Mus musculus Reg3a – Regenerating islet-derived protein 3-alpha

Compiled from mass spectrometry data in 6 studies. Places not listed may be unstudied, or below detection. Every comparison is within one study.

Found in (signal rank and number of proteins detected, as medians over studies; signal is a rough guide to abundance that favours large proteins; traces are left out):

cecal contents (microbial community with Mus musculus) — no. 330 of 1800 (1 study)
pancreas — no. 1400 of 7000 (3 studies, 1100 to 3500)
urine — no. 1300 of 2000 (1 study)

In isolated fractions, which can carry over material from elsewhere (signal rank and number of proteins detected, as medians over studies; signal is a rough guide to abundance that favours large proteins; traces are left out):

feces, extracellular proteins (Mus musculus with microbial community) — no. 67 of 370 (1 study)

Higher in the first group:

proximal tubule megalin deletion vs Cre-negative control, before cardiac arrest and CPR, in 24 h urine collections from adult LRP2(fl/fl);apoE-Cre mice: 50x (n=2)